== Tb927.11.6330, 6-phosphogluconolactonase in Trypanosoma brucei [Tb927.11.6330:mRNA-p1] ==

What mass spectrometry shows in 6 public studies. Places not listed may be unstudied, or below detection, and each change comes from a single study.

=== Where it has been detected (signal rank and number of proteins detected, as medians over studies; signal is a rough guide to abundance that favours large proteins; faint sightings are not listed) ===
bloodstream form  no. 910 of 3900 (1 study)
cultured cells  no. 1300 of 3700 (4 studies, 860 to 1800)

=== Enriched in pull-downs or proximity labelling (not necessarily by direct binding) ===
Y14-TurboID pull-down vs parental control [streptavidin pull-downs from soluble fraction of Trypanosoma brucei procyclic cells]: quantified only in Y14 (n=2)